Title: 1,3-beta-glucan synthase (LOC107914426), Gossypium hirsutum

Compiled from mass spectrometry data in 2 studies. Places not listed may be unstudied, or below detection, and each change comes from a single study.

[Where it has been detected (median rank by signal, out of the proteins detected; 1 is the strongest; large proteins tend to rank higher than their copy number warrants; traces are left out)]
• mature pollen [#150 of 4400 (1 study)]
• pollen [#270 of 810 (1 study)]
• pollen, binucleate microspore stage [#1000 of 4500 (1 study)]
• pollen, tetrad stage [#2800 of 4400 (1 study)]
• pollen, uninucleate microspore stage [#2800 of 4400 (1 study)]